# PP_1144, GGDEF domain protein, Pseudomonas putida

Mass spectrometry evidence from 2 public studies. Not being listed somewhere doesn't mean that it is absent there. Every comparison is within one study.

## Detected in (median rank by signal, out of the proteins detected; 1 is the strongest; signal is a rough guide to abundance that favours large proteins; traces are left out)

- cultured cells; #1500 of 3700 (1 study)

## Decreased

- Pseudomonas putida KT2440 engineered strain 2595 | 24 h vs 8 h in deepwell plates | quantified only in deepwell 8 h (n=3)
- Pseudomonas putida KT2440 engineered strain 2595 | 48 h vs 8 h in tubes | quantified only in tube 8 h (n=3)